== ZNF622, Zinc finger protein 622, Chlorocebus sabaeus ==

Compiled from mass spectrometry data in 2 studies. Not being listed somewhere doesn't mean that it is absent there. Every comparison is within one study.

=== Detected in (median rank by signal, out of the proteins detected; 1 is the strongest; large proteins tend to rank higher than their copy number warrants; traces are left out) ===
- COS-7 cells  #2600 of 7900 (1 study)
- Vero E6 cells (Chlorocebus sabaeus with Severe acute respiratory syndrome coronavirus 2)  #2600 of 6100 (1 study)
- Vero E6 cells  #2600 of 6100 (1 study)